## Phosphoribosylaminoimidazole-succinocarboxamide synthase (purC) in Clostridioides difficile

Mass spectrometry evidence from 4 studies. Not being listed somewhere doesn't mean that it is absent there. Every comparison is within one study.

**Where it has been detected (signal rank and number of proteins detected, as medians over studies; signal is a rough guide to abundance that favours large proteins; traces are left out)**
cultured cells (Clostridioides difficile with Agathobacter rectalis); #180 of 1700 (1 study)
spores; #320 of 1100 (1 study)
cultured cells; #510 of 1600 (3 studies, 67 to 580)

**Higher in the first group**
co-culture with Agathobacter rectalis vs mono-culture — Clostridioides difficile 630 grown anaerobically in mGAM medium — 4.2× (n=4)